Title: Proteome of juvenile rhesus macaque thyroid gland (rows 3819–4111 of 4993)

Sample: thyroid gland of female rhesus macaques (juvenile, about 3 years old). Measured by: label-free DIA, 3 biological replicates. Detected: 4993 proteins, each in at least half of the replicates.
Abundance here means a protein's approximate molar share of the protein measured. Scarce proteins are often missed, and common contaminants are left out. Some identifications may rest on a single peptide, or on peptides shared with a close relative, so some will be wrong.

id,name,share (ppm),found in
FOLR2,Folate receptor beta,3.8,3/3
STXBP2,Syntaxin binding protein 2,3.8,3/3
POLDIP2,Polymerase delta-interacting protein 2,3.8,3/3
PHYKPL,5-phosphohydroxy-L-lysine phospho-lyase,3.8,3/3
DFFA,DNA fragmentation factor subunit alpha,3.8,3/3
F6ZV06,,3.8,3/3
A0A1D5Q9N3,,3.8,3/3
RAI14,Retinoic acid induced 14,3.8,3/3
A0A1D5Q331,,3.8,2/3
ARB2A,ARB2 cotranscriptional regulator A,3.8,3/3
A0A1D5QBS2,,3.8,3/3
FBXO44,F-box protein 44,3.8,2/3
REPS1,RALBP1 associated Eps domain containing 1,3.8,3/3
RAF1,RAF proto-oncogene serine/threonine-protein kinase,3.8,3/3
DCAKD,Dephospho-CoA kinase domain-containing protein,3.7,3/3
MRPL23,Large ribosomal subunit protein uL23m,3.7,3/3
CCDC124,Coiled-coil domain containing 124,3.7,3/3
RP2,Protein XRP2,3.7,3/3
PPFIBP2,PPFIA binding protein 2,3.7,3/3
TRIP4,Activating signal cointegrator 1,3.7,2/3
DNAJC9,DnaJ homolog subfamily C member 9,3.7,3/3
CNOT3,CCR4-NOT transcription complex subunit 3,3.7,3/3
A0A1D5QXW7,,3.7,3/3
STAM,Signal transducing adapter molecule 1,3.7,3/3
EGK_14023,Nicotinamide phosphoribosyltransferase,3.7,3/3
LRRC40,Leucine-rich repeat-containing protein 40,3.7,3/3
F7CYH0,,3.7,3/3
MYOC,Myocilin,3.7,3/3
LOC714514,Complement C3,3.7,3/3
F7FD19,,3.7,3/3
RAP1GDS1,Rap1 GTPase-GDP dissociation stimulator 1,3.7,3/3
BAIAP2,BAR/IMD domain-containing adapter protein 2,3.7,3/3
A0A1D5RJP1,,3.7,3/3
F7HN06,,3.7,3/3
PAPLN,Papilin,3.7,3/3
BIN1,Bridging integrator 1,3.7,3/3
NT5C3B,5'-nucleotidase,3.7,3/3
MFF,Mitochondrial fission factor,3.7,3/3
TBC1D8B,TBC1 domain family member 8B,3.7,3/3
HSPBP1,Hsp70-binding protein 1,3.7,3/3
TNNC2,"Troponin C, skeletal muscle",3.7,2/3
MRPL39,Large ribosomal subunit protein mL39,3.7,3/3
F7BID8,,3.7,3/3
A0A1D5RJM4,,3.7,3/3
MARK2,Serine/threonine-protein kinase MARK2,3.7,3/3
A0A1D5QZR4,,3.7,3/3
RIPK1,Receptor-interacting serine/threonine-protein kinase 1,3.7,3/3
F7EX02,,3.7,3/3
F7DGV0,,3.7,2/3
NOLC1,Nucleolar and coiled-body phosphoprotein 1,3.7,3/3
INTS8,Integrator complex subunit 8,3.7,3/3
SYMPK,Symplekin,3.7,3/3
NUP160,Nucleoporin 160,3.7,3/3
P82319,Defensin alpha 4,3.7,2/3
A0A1D5QZN6,,3.7,3/3
F6U9S4,,3.7,3/3
NUP155,Nuclear pore complex protein Nup155,3.7,3/3
F7F069,,3.7,2/3
A0A1D5Q107,,3.7,3/3
RNF213,E3 ubiquitin-protein ligase RNF213,3.7,3/3
CPE,Carboxypeptidase E,3.7,3/3
EPHB4,Ephrin type-B receptor 4,3.7,3/3
DDX50,ATP-dependent RNA helicase DDX50,3.7,3/3
PDK2,Protein-serine/threonine kinase,3.7,3/3
A0A1D5QXI6,,3.7,3/3
A0A1D5QCR4,,3.7,3/3
ARHGEF17,Rho guanine nucleotide exchange factor 17,3.6,3/3
IFRD1,Interferon-related developmental regulator 1,3.6,3/3
POLR2H,"DNA-directed RNA polymerases I, II, and III subunit RPABC3",3.6,3/3
MRPS17,Small ribosomal subunit protein uS17m,3.6,3/3
CLPTM1,CLPTM1 regulator of GABA type A receptor forward trafficking,3.6,3/3
EXOC5,Exocyst complex component 5,3.6,3/3
GPC6,Glypican 6,3.6,3/3
DAPL1,Death associated protein like 1,3.6,3/3
A0A1D5QN08,,3.6,3/3
EEA1,Early endosome antigen 1,3.6,3/3
RGCC,Regulator of cell cycle,3.6,3/3
GULP1,PTB domain-containing engulfment adapter protein 1,3.6,2/3
ARHGAP12,Rho GTPase-activating protein 12,3.6,3/3
SUMF2,Sulfatase modifying factor 2,3.6,3/3
FOXE1,Forkhead box E1,3.6,3/3
SNCA,Alpha-synuclein,3.6,3/3
SMARCA2,"SWI/SNF related, matrix associated, actin dependent regulator of chromatin, subfamily a, member 2",3.6,3/3
A0A1D5RI32,,3.6,3/3
RIC8A,Synembryn,3.6,3/3
OSMR,Oncostatin-M-specific receptor subunit beta,3.6,3/3
AEBP1,Adipocyte enhancer-binding protein 1,3.6,3/3
AARS2,Alanine--tRNA ligase,3.6,2/3
RPIA,Ribose-5-phosphate isomerase,3.6,3/3
PRKCA,Protein kinase C,3.6,3/3
WARS2,"Tryptophan--tRNA ligase, mitochondrial",3.6,3/3
NDUFA4L2,NDUFA4 mitochondrial complex associated like 2,3.6,2/3
F7F4P7,,3.6,3/3
EP300,histone acetyltransferase,3.6,3/3
VPS53,Vacuolar protein sorting-associated protein 53 homolog,3.6,3/3
ITM2B,Integral membrane protein 2,3.6,3/3
LAMTOR4,Ragulator complex protein LAMTOR4,3.6,2/3
VPS51,Vacuolar protein sorting-associated protein 51 homolog,3.6,3/3
NUP58,Nucleoporin 58,3.6,3/3
ISCU,Iron-sulfur cluster assembly enzyme ISCU,3.6,3/3
RAD50,DNA repair protein RAD50,3.6,3/3
RPS6KA1,non-specific serine/threonine protein kinase,3.6,3/3
NBAS,NBAS subunit of NRZ tethering complex,3.6,3/3
C14H11orf98,Integrator complex subunit 5,3.6,2/3
A0A1D5QXU6,,3.6,3/3
FRMD8,FERM domain-containing protein 8,3.6,3/3
CASKIN2,CASK interacting protein 2,3.6,3/3
SIGLEC1,Sialoadhesin,3.6,3/3
A0A1D5QZ11,,3.6,2/3
GDAP2,Ganglioside-induced differentiation-associated protein 2,3.5,3/3
TMEM245,Transmembrane protein 245,3.5,3/3
A0A1D5Q5I4,,3.5,3/3
A0A1D5Q7L6,,3.5,2/3
A0A1D5QE57,,3.5,2/3
AKAP13,A-kinase anchor protein 13,3.5,3/3
ERI3,ERI1 exoribonuclease 3,3.5,3/3
RELCH,RAB11-binding protein RELCH,3.5,3/3
SNTA1,Alpha-1-syntrophin,3.5,3/3
NOSTRIN,Nitric oxide synthase trafficking,3.5,3/3
A0A1D5R645,,3.5,3/3
F6VTE1,,3.5,3/3
A0A1D5RBN3,,3.5,3/3
STYXL1,Serine/threonine/tyrosine interacting like 1,3.5,3/3
ND4,NADH-ubiquinone oxidoreductase chain 4,3.5,3/3
F7HMG3,,3.5,3/3
ALG10,"Dol-P-Glc:Glc(2)Man(9)GlcNAc(2)-PP-Dol alpha-1,2-glucosyltransferase",3.5,2/3
COBL,Cordon-bleu WH2 repeat protein,3.5,3/3
CAMK1D,calcium/calmodulin-dependent protein kinase,3.5,3/3
NCK2,Cytoplasmic protein,3.5,3/3
A0A1D5QC08,,3.5,3/3
LUC7L,LUC7 like,3.5,3/3
PRSS36,Serine protease 36,3.5,3/3
PPM1F,Protein phosphatase 1F,3.5,3/3
PPM1G,protein-serine/threonine phosphatase,3.5,3/3
A0A1D5QWP0,,3.5,2/3
IGF2,Insulin-like growth factor 2,3.5,3/3
C8H8orf82,Chromosome 8 C8orf82 homolog,3.5,3/3
ITPKB,Kinase,3.5,3/3
A0A1D5RG55,,3.5,2/3
EGK_01828,Sushi domain-containing protein,3.5,3/3
SPON1,Spondin-1,3.5,3/3
A0A1D5QRD4,,3.5,3/3
ENPP4,Bis(5'-adenosyl)-triphosphatase ENPP4,3.5,2/3
TOR1A,Torsin,3.5,3/3
JAM2,Junctional adhesion molecule B,3.5,3/3
PITRM1,"Presequence protease, mitochondrial",3.5,3/3
ENPEP,Aminopeptidase,3.5,2/3
ASCC3,Activating signal cointegrator 1 complex subunit 3,3.5,3/3
TRABD,TraB domain containing,3.5,3/3
BOK,Bcl-2-related ovarian killer protein,3.5,3/3
FCHO2,F-BAR domain only protein 2,3.5,3/3
COLEC12,Collectin-12,3.5,3/3
EGK_05886,7-dehydrocholesterol reductase,3.5,2/3
EIF2B4,Translation initiation factor eIF2B subunit delta,3.4,3/3
RPTOR,Regulatory-associated protein of mTOR,3.4,2/3
F6RA20,,3.4,3/3
YIPF6,Protein YIPF,3.4,3/3
A0A1D5QPJ3,,3.4,2/3
BOC,"BOC cell adhesion associated, onco regulated",3.4,2/3
ZFYVE21,Zinc finger FYVE-type containing 21,3.4,3/3
WIPF1,WAS/WASL interacting protein family member 1,3.4,2/3
ALKBH4,"AlkB homolog 4, lysine demethylase",3.4,3/3
PSMD10,26S proteasome non-ATPase regulatory subunit 10,3.4,3/3
IFI16,Interferon gamma inducible protein 16,3.4,3/3
HINT3,Adenosine 5'-monophosphoramidase HINT3,3.4,3/3
DECR2,"Peroxisomal 2,4-dienoyl-CoA reductase [(3E)-enoyl-CoA-producing]",3.4,3/3
PI4K2A,Phosphatidylinositol 4-kinase type 2,3.4,3/3
A0A1D5QIY5,,3.4,3/3
F7ERK5,,3.4,3/3
MAP2K3,mitogen-activated protein kinase kinase,3.4,3/3
UBL4A,Ubiquitin like 4A,3.4,2/3
CALCRL,Calcitonin gene-related peptide type 1 receptor,3.4,2/3
F6V4I5,,3.4,3/3
EIF2AK2,"Interferon-induced, double-stranded RNA-activated protein kinase",3.4,3/3
A0A1D5RHF9,Interferon-induced transmembrane protein 1,3.4,3/3
UBQLN4,Ubiquilin-4,3.4,3/3
GTPBP1,GTP-binding protein 1,3.4,3/3
FLAD1,FAD synthase,3.4,3/3
STAT2,Signal transducer and activator of transcription,3.4,3/3
DTD2,D-aminoacyl-tRNA deacylase 2,3.4,3/3
CCDC50,Coiled-coil domain containing 50,3.4,3/3
EGK_12985,L-fucose kinase,3.4,3/3
ARHGEF12,Rho guanine nucleotide exchange factor 12,3.4,3/3
EGK_06873,Adrenal ferredoxin,3.4,2/3
ATF6B,Activating transcription factor 6 beta,3.4,2/3
EGK_11301,N-alpha-acetyltransferase 50,3.4,3/3
SGPL1,Sphingosine-1-phosphate lyase 1,3.4,3/3
PLOD3,procollagen-lysine 5-dioxygenase,3.4,3/3
A0A1D5Q7L0,,3.4,3/3
A0A1D5Q7L2,,3.4,3/3
SMNDC1,Survival of motor neuron-related-splicing factor 30,3.4,3/3
F6S703,,3.4,3/3
TMLHE,"Trimethyllysine dioxygenase, mitochondrial",3.4,3/3
F6SXG0,,3.4,3/3
GABARAPL2,Gamma-aminobutyric acid receptor-associated protein-like 2,3.3,3/3
IFI44,Interferon-induced protein 44,3.3,3/3
ARHGAP17,Rho GTPase-activating protein 17,3.3,3/3
EI24,EI24 autophagy associated transmembrane protein,3.3,3/3
IL1R1,Interleukin-1 receptor type 1,3.3,3/3
A0A1D5Q2U9,,3.3,3/3
DHX29,ATP-dependent RNA helicase DHX29,3.3,3/3
A0A1D5QU54,,3.3,3/3
A0A1D5Q3P3,,3.3,3/3
H9FWB0,,3.3,3/3
BAIAP2L1,BAR/IMD domain-containing adapter protein 2-like 1,3.3,3/3
VPS39,VPS39 subunit of HOPS complex,3.3,3/3
A0A1D5R8P4,,3.3,3/3
LSP1,Lymphocyte specific protein 1,3.3,3/3
F7DDD4,,3.3,3/3
ZSCAN5A,Zinc finger and SCAN domain containing 5A,3.3,3/3
DNAJB4,DnaJ heat shock protein family (Hsp40) member B4,3.3,3/3
SLC25A51,Mitochondrial carrier triple repeat protein 1,3.3,3/3
SPTA1,"Spectrin alpha chain, erythrocytic 1",3.3,3/3
SYNE2,Nesprin-2,3.3,2/3
NDUFAF4,NADH dehydrogenase [ubiquinone] 1 alpha subcomplex assembly factor 4,3.3,3/3
RAB3B,Ras-related protein Rab-3,3.3,3/3
F6U188,,3.3,3/3
EGK_11716,FYVE and coiled-coil domain-containing protein 1,3.3,3/3
ACE,Angiotensin-converting enzyme,3.3,2/3
APOM,Apolipoprotein M,3.3,3/3
DOCK1,Dedicator of cytokinesis 1,3.3,3/3
LRRC1,Leucine-rich repeat-containing protein 1,3.3,3/3
TRAPPC6B,Trafficking protein particle complex subunit 6B,3.3,3/3
EGK_07620,BAG family molecular chaperone regulator 1,3.3,3/3
USE1,Vesicle transport protein USE1,3.3,3/3
LOC695267,Supervillin,3.3,3/3
LACTB,"Serine beta-lactamase-like protein LACTB, mitochondrial",3.3,3/3
PRKAB1,5'-AMP-activated protein kinase subunit beta-1,3.3,3/3
APTX,Aprataxin,3.3,3/3
A0A1D5R3Z0,,3.3,2/3
F7FVD5,,3.3,2/3
A0A1D5QY80,,3.3,2/3
OXSM,"3-oxoacyl-[acyl-carrier-protein] synthase, mitochondrial",3.3,2/3
F7F8K7,,3.3,3/3
A0A0H4LDQ5,Immunglobulin light chain variable region,3.3,3/3
CYB5R2,NADH-cytochrome b5 reductase,3.3,3/3
LYRM4,LYR motif-containing protein 4 isoform 1,3.3,2/3
IGFBP6,Insulin-like growth factor-binding protein 6,3.3,3/3
LAMTOR3,Ragulator complex protein LAMTOR3,3.3,3/3
A0A1D5RD58,,3.3,3/3
ANKRD13A,Ankyrin repeat domain-containing protein 13A,3.2,3/3
EGK_03043,ER lumen protein-retaining receptor,3.2,3/3
EGFR,Receptor protein-tyrosine kinase,3.2,3/3
ACOX1,Acyl-coenzyme A oxidase,3.2,3/3
F7HPR8,,3.2,3/3
AGPAT5,1-acyl-sn-glycerol-3-phosphate acyltransferase epsilon,3.2,2/3
SMARCA5,"SWI/SNF related, matrix associated, actin dependent regulator of chromatin, subfamily a, member 5",3.2,3/3
CYRIA,CYFIP related Rac1 interactor A,3.2,3/3
A0A1D5QCL9,,3.2,3/3
NPC1,NPC intracellular cholesterol transporter 1,3.2,3/3
MTR,Methionine synthase,3.2,2/3
PTPRF,Receptor-type tyrosine-protein phosphatase F,3.2,3/3
ARID1B,AT-rich interaction domain 1B,3.2,3/3
MTX3,Metaxin,3.2,3/3
CERT1,Ceramide transfer protein,3.2,3/3
EGK_10207,Paralemmin-3,3.2,2/3
CMTR1,Cap-specific mRNA (nucleoside-2'-O-)-methyltransferase 1,3.2,2/3
MGAT5,"alpha-1,6-mannosyl-glycoprotein 6-beta-N-acetylglucosaminyltransferase",3.2,3/3
EGK_18436,Protein sel-1 homolog 1,3.2,3/3
CDKN2AIP,CDKN2A interacting protein,3.2,3/3
G7MXQ7,,3.2,3/3
NFKB1,Nuclear factor NF-kappa-B p105 subunit,3.2,3/3
A0A1D5QW16,,3.2,3/3
AASS,"Alpha-aminoadipic semialdehyde synthase, mitochondrial",3.2,3/3
SCAMP1,Secretory carrier-associated membrane protein,3.2,3/3
MAGED2,MAGE family member D2,3.2,3/3
CRYZL1,Quinone oxidoreductase-like protein 1,3.2,3/3
ANXA9,Annexin,3.2,3/3
CWF19L1,CWF19-like protein 1,3.2,3/3
A0A1D5QAG0,,3.2,3/3
GIGYF2,GRB10 interacting GYF protein 2,3.2,3/3
A0A1D5QW66,,3.2,3/3
A0A1D5R280,,3.2,3/3
SLC16A3,Solute carrier family 16 member 3,3.2,2/3
CUL4A,Cullin-4A,3.2,3/3
PDGFRB,Platelet-derived growth factor receptor beta,3.2,3/3
TBCE,Tubulin-specific chaperone E,3.2,3/3
GAS6,Growth arrest-specific protein 6,3.2,2/3
PLAT,Plasminogen activator,3.2,3/3
ATG7,Ubiquitin-like modifier-activating enzyme ATG7,3.2,3/3
GIT1,GIT ArfGAP 1,3.2,3/3
BCL7C,BAF chromatin remodeling complex subunit BCL7C,3.2,2/3
EGK_02467,Ubiquinol-cytochrome c chaperone domain-containing protein,3.2,3/3
BCKDK,Protein-serine/threonine kinase,3.2,3/3
KPNA1,Importin subunit alpha,3.2,3/3
COG5,Conserved oligomeric Golgi complex subunit 5,3.2,3/3
PTK2,Focal adhesion kinase 1,3.2,3/3
A0A1D5R7J8,,3.2,2/3
SNX4,Sorting nexin-4,3.2,3/3
EGLN1,hypoxia-inducible factor-proline dioxygenase,3.2,3/3
F6RNV8,EF-hand calcium binding domain 14,3.2,3/3
EGK_00954,DBIRD complex subunit ZNF326,3.1,2/3
A0A1D5Q209,,3.1,2/3